## MBNL2 – Muscleblind-like protein 2, Homo sapiens

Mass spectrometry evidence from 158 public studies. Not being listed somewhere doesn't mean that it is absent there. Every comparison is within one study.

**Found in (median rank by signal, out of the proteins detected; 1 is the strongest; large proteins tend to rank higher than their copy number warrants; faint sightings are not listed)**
- SEM cells [rank 270 of 8100 (1 study)]
- H460 cells [rank 1200 of 6500 (1 study)]
- OCI cells [rank 920 of 2900 (1 study)]
- HFFF2 cells [rank 1500 of 6700 (1 study)]
- placental villi [rank 1100 of 3200 (1 study)]
- Merkel cell carcinoma xenograft tumor (Homo sapiens with Mus musculus) [rank 2000 of 11000 (1 study)]
- colorectal tumor [rank 1600 of 6300 (2 studies, 1400 to 1800)]
- placental villi (Homo sapiens with Zika virus) [rank 1200 of 3200 (1 study)]
- neuroepithelial stem cells [rank 1200 of 3200 (1 study)]
- differentiated neurons [rank 1200 of 3200 (1 study)]
- kidney organoids [rank 1400 of 3500 (1 study)]
- blood platelets [rank 1100 of 1900 (1 study)]
- coronary artery smooth muscle cells [rank 1500 of 3800 (1 study)]
- pheochromocytoma cells [rank 1500 of 3600 (1 study)]
- BT-20 cells [rank 1600 of 4000 (1 study)]
- LN-229 cells [rank 1400 of 2900 (1 study)]
- HFFF2 cells (Homo sapiens with Human betaherpesvirus 5) [rank 2300 of 6800 (1 study)]
- enteroids [rank 2300 of 6300 (1 study)]
- colon cancer cells [rank 2300 of 6100 (1 study)]
- mammary epithelial and breast cancer cell lines [rank 2000 of 4300 (1 study)]
- SK-BR-3 cells [rank 1800 of 3200 (1 study)]
- MCF10A cells [rank 2700 of 7400 (3 studies, 1500 to 4600)]
- MD55A3 cells [rank 2900 of 7700 (1 study)]
- nasal mucosa [rank 2100 of 4000 (1 study)]
- melanoma tumor [rank 1800 of 2700 (1 study)]
- pancreatic islets [rank 2400 of 4700 (1 study)]
- HCC1937 cells [rank 2300 of 4100 (1 study)]
- pancreatic duct-like organoids [rank 2300 of 4200 (1 study)]
- Jurkat cells [rank 3000 of 7200 (4 studies, 980 to 4900)]
- myotubes [rank 2500 of 4800 (1 study)]
- jejunal enteroids [rank 3000 of 6700 (1 study)]
- MDA-MB-231 cells [rank 3100 of 7200 (4 studies, 1800 to 6500)]
- liver [rank 3100 of 7000 (3 studies, 2100 to 4200)]
- perirhinal cortex [rank 2600 of 4900 (1 study)]
- cerebral organoids [rank 3300 of 7800 (1 study)]
- pancreatic neuroendocrine neoplasm [rank 3100 of 7000 (1 study)]
- AGS cells [rank 2700 of 5300 (3 studies, 2300 to 3900)]
- HepG2 cells [rank 3300 of 7800 (8 studies, middle half 2300 to 4300)]
- HEK293T cells [rank 3200 of 7400 (5 studies, 980 to 5100)]
- SK-N-BE(2) cells [rank 3300 of 7600 (1 study)]
- MIA PaCa-2 cells [rank 3500 of 8600 (1 study)]
- hippocampus [rank 2600 of 4700 (2 studies, 2200 to 3100)]
- HaCaT cells [rank 3100 of 6600 (3 studies, 2600 to 4900)]
- H226 cells [rank 2200 of 3100 (1 study)]
- aortic smooth muscle cells [rank 2800 of 5300 (1 study)]
- adrenal gland [rank 3200 of 6300 (1 study)]
- jejunal enterocytes [rank 3200 of 6200 (1 study)]
- intestinal epithelial cell monolayers [rank 3000 of 5500 (1 study)]
- liver spheroids [rank 3100 of 5900 (1 study)]
- SCaBER cells [rank 3000 of 5400 (1 study)]
- melanoma [rank 2900 of 4800 (1 study)]
- HCT-15 cells [rank 3200 of 5900 (2 studies, 2600 to 3700)]
- HaCaT cells (Homo sapiens with Human alphaherpesvirus 1) [rank 3300 of 6600 (1 study)]
- heart [rank 2700 of 4200 (1 study)]
- PSN1 cells [rank 4000 of 8900 (1 study)]
- lung adenocarcinoma cells [rank 3600 of 7100 (2 studies, 2500 to 4600)]
- pancreatic tumor [rank 3900 of 8200 (2 studies, 2000 to 5700)]
- DLD-1 cells [rank 2600 of 3800 (1 study)]
- HMC3 cells [rank 3900 of 8200 (1 study)]
- OECM-1 cells [rank 3500 of 6700 (1 study)]
- A375 cells [rank 3400 of 6200 (6 studies, 1600 to 4700)]
- HCT116 cells [rank 3400 of 6000 (8 studies, middle half 3200 to 4600)]
- OVCAR-8 cells [rank 3500 of 6300 (2 studies, 2800 to 4100)]
- SW1463 cells [rank 4100 of 8600 (1 study)]
- HT-29 cells [rank 4200 of 9100 (3 studies, 2500 to 5100)]
- hepatic stellate cells [rank 3600 of 6400 (1 study)]
- LX-2 cells [rank 3900 of 7300 (2 studies, 3600 to 4200)]
- MDA-MB-468 cells [rank 4800 of 11000 (1 study)]
- OVCAR-3 cells [rank 4300 of 8700 (2 studies, 2900 to 5700)]
- U2OS cells [rank 4400 of 8700 (3 studies, 4300 to 5000)]
- SH-SY5Y cells [rank 4100 of 7500 (3 studies, 3000 to 4800)]
- blood outgrowth endothelial cells [rank 4400 of 8300 (1 study)]
- NCI-H1975 cells [rank 4300 of 7900 (1 study)]
- KM12 cells [rank 4000 of 6700 (1 study)]
- SKOV3-IP1 cells [rank 3900 of 6300 (1 study)]
- BT-474 cells [rank 4400 of 8000 (2 studies, 2700 to 6000)]
- HUVEC-CS cells [rank 3800 of 5900 (1 study)]
- prostate cancer cells [rank 4500 of 8400 (2 studies, 2400 to 6700)]
- mesenchymal stem cells [rank 4300 of 7500 (1 study)]
- CA1 region of hippocampus [rank 3700 of 5300 (1 study)]
- SK-MEL-147 cells [rank 4500 of 8000 (1 study)]
- SW620 cells [rank 4500 of 7900 (1 study)]
- MCF-7 cells [rank 4400 of 7400 (1 study)]
- Huh7 cells [rank 4700 of 8200 (3 studies, 3400 to 5000)]
- kidney endothelial cells [rank 4800 of 8500 (1 study)]
- liver endothelial cells [rank 4800 of 8400 (1 study)]
- K562 cells [rank 4600 of 7800 (2 studies, 4100 to 5100)]
- MFM223 and MDA-MB-231 cells [rank 4400 of 6900 (1 study)]
- cultured adipocytes [rank 4100 of 6000 (1 study)]
- A549 cells [rank 5100 of 9300 (3 studies, 3500 to 6300)]
- jejunal mucosa [rank 4200 of 6400 (1 study)]
- embryoid bodies [rank 5000 of 8900 (1 study)]
- brain endothelial cells [rank 4900 of 8500 (1 study)]
- cardiac endothelial cells [rank 4900 of 8400 (1 study)]
- ovarian tumor [rank 4800 of 8100 (2 studies, 3900 to 5800)]
- A-498 cells [rank 4600 of 7400 (1 study)]
- LM2 cells [rank 4600 of 7100 (1 study)]
- HT-1080 cells [rank 5200 of 8900 (1 study)]
- DAOY cells [rank 4700 of 7000 (1 study)]
- iPSC-derived cardiomyocytes [rank 5900 of 11000 (1 study)]
- MEG-01 cells [rank 4800 of 7300 (2 studies, 4600 to 4900)]
- glioma stem cells [rank 4700 of 7000 (1 study)]
- foreskin fibroblasts [rank 4800 of 7200 (1 study)]
- liver sinusoidal endothelial cells [rank 4700 of 6800 (1 study)]
- GAMG cells [rank 4800 of 7400 (1 study)]
- aortic endothelial cells [rank 5300 of 8600 (1 study)]
- lung endothelial cells [rank 5300 of 8500 (1 study)]
- glioblastoma cells [rank 5400 of 8700 (2 studies, 4600 to 6200)]
- A431 cells [rank 5200 of 7900 (1 study)]
- SNU-C5 cells [rank 5200 of 8000 (1 study)]
- LPS141 cells [rank 5400 of 8200 (1 study)]
- HFFF-TERT fibroblasts (Homo sapiens with human cytomegalovirus) [rank 5100 of 7300 (1 study)]
- SNU-C5 cells (Homo sapiens with Escherichia coli) [rank 5700 of 9100 (1 study)]
- SK-MEL-2 cells [rank 5600 of 8000 (1 study)]
- iPSC-derived dopaminergic neurons [rank 5900 of 8800 (1 study)]
- HUVEC [rank 6000 of 8900 (2 studies, 5700 to 6300)]
- LS180 cells [rank 7000 of 11000 (1 study)]
- SK-MEL-28 cells [rank 7500 of 11000 (1 study)]

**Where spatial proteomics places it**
- nucleus [NCI-H1975 cells]

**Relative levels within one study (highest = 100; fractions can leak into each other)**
- stomach cancer cell lines 100, pancreas cancer cell lines 68, large intestine cancer cell lines 67, ovary cancer cell lines 58, down to haematopoietic and lymphoid cancer cell lines 22
- BT-20 cells 100, MDA-MB-157 cells 72, HCC1419 cells 59, HCC1143 cells 45, down to MCF7 cells 27
- SUM185PE cells 100, HCC1937 cells 95, MDA-MB-468 cells 80, HCC1599 cells 72, down to BT-549 cells 46
- HT-29 cells 100, RKO cells 9, induced pluripotent stem cells 2
- MN-60 cells 100, RCH-ACV cells 92, MOLT-16 cells 89, MHH-CALL-2 cells 87, down to ALL-SIL cells 17
- SNU-387 cells 100, Hep3B cells 52, SNU-182 cells 48, HepG2 cells 35, down to HLE cells 6
- SNU-387 cells 100, PH5CM-LTb1 cells 95, PH5CH-LTm cells 78, Hep3B cells 52, down to HLE cells 6

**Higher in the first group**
- human ASC/TERT1 adipose-derived mesenchymal stem cells carrying an empty vector | osteogenic induction for 14 days vs growth medium (day 0), mock control cells | 2.3x (n=3)
- human ASC/TERT1 adipose-derived mesenchymal stem cells carrying a control shRNA vector | osteogenic induction for 14 days vs growth medium (day 0), control shRNA cells | 1.7x (n=3)
- embryoid bodies differentiated from human hi12 iPSCs vs human hi12 induced pluripotent stem cells | embryoid bodies vs iPSCs | 6.1x (n=3)
- embryoid bodies differentiated from human H9 embryonic stem cells vs human H9 embryonic stem cells | embryoid body differentiation vs undifferentiated stem cells | 2.7x (n=3)
- embryoid bodies differentiated from human HS980 embryonic stem cells vs human HS980 embryonic stem cells | embryoid body differentiation vs undifferentiated stem cells | 2.3x (n=3)
- human HCT116 cells with auxin-inducible degron-tagged UPF1 | auxin-induced UPF1 depletion (24 h) vs DMSO | 1.6x (n=4)
- human HEK293 cells | SDHA knockout vs control | 2x (n=3)
- human HEK293T cells | chronic heat stress 39 °C for 4 days vs 37 °C, Hsp90α knockout | 2.2x (n=3)
- human induced pluripotent stem cells differentiated into keratinocytes in culture | day 17 of differentiation vs day 0 | quantified only in Day 17 (n=5)
- human LM3 hepatocellular carcinoma cells | MALAT1 knockdown vs negative control | 3.1x (n=3)
- human MCF7 breast cancer cells | long-term estrogen deprivation vs parental regular medium | 5.3x (n=3)
- human MDA-MB-231 triple-negative breast cancer cells | cisplatin-resistant vs cisplatin-sensitive | 1.7x (n=3)
- human MDA-MB-231 breast cancer cells | palbociclib (7 days) vs DMSO, in serum-containing medium | 1.3x (n=2)
- human MDA-MB-231 breast cancer cells | palbociclib (7 days) vs DMSO, serum-free medium for the last 24 h | 1.3x (n=3)
- human NB1 neuroblastoma cells | ALKAL2 with lorlatinib vs ALKAL2 alone, 24 h | 1.5x (n=2)
- human PaTu-8902 pancreatic cancer cells | 500 nM brequinar (7 days) vs DMSO | 1.3x (n=3)
- human PaTu-8902 pancreatic cancer cells | 5 uM brequinar (7 days) vs DMSO | 2.3x (n=3)
- human induced pluripotent stem cell-derived retinal pigment epithelium monolayers | 48 h after enzymatic dissociation vs undissociated monolayer | 1.5x (n=3)
- in vitro differentiated human SGBS adipocytes | 10 µM TBBPA vs DMSO (4 days) | 2.1x (n=4)
- in vitro differentiated human SGBS adipocytes | 10 µM TCBPA vs DMSO (4 days) | 2x (n=4)
- in vitro differentiated human SGBS adipocytes | 10 µM TBBPA vs DMSO (8 days) | 2x (n=4)
- in vitro differentiated human SGBS adipocytes | 10 µM TCBPA vs DMSO (8 days) | 1.7x (n=4)
- human SUM159 breast cancer cells | MZ1-resistant vs parental | 1.9x (n=4)
- human SW620 colorectal adenocarcinoma cells vs human SW480 colorectal adenocarcinoma cells | SW620 vs SW480 cells | 2.3x (n=3)
- human VL-17A cells (HepG2 derivative overexpressing alcohol dehydrogenase and CYP2E1) | 100 mM ethanol for 48 h vs untreated | 1.8x (n=5)

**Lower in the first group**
- brain organoids derived from human induced pluripotent stem cells | novel reassortant OROV infection vs mock | quantified only in Mock (n=3)
- human HEK293T cells | chronic heat stress 39 °C for 4 days vs 37 °C, Hsp90β knockout | 2x (n=3)
- human HFFF-TERT fibroblasts | vaccinia virus 12 h vs 18 h mock | 1.4x (n=3)
- human induced pluripotent stem cells 201B7 vs human dermal fibroblasts HDF1388 in culture | iPSC 201B7 vs parental dermal fibroblasts | 3.2x (n=3)
- human jejunal enteroids derived from adult stem cells | basal-out suspension culture vs Matrigel culture, both in differentiation medium for 6 days | 2x (n=4)
- primary human myotubes differentiated in culture from skeletal muscle myoblasts in serum-free medium | day 10 vs day 1 of differentiation, without IGF1 | 1.8x (n=4)
- human SK-N-BE2 neuroblastoma cells | VZV infection (48 h) vs uninfected | 1.7x (n=12)
- human SK-N-BE2 neuroblastoma cells | VZV infection (22 h) vs uninfected | 1.7x (n=4)
- human SK-N-BE2 neuroblastoma cells | VZV infection (30 h) vs uninfected | 1.9x (n=4)
- human UM-Chor1 chordoma cells expressing Cas9 | TBXT-inhibiting DARPin D4 vs control DARPin E3_5, both with non-targeting sgRNA | quantified only in control (n=3)

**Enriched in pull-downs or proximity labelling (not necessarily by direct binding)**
- GlcNAz click-chemistry pull-downs from human HEK293T cells | GlcNAz labeling vs no GlcNAz | 5.9x (n=3)
- streptavidin pull-downs of biotinylated proteins from human U87-MG cells expressing doxycycline-induced MX2 constructs with TurboID | MX2-TurboID fusion vs TurboID released from MX2 (T2A control), both infected with HSV-1 | 7.7x (n=4)

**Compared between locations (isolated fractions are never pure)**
- Homo sapiens | blood outgrowth endothelial cells vs umbilical vein endothelial cells, both untreated | 2x higher (n=3)
- Homo sapiens | HLE cells vs PH5CH hepatocytes | 3.3x lower (n=3)
- Homo sapiens | HT-29 cells vs iPSCs | 45x higher (n=3)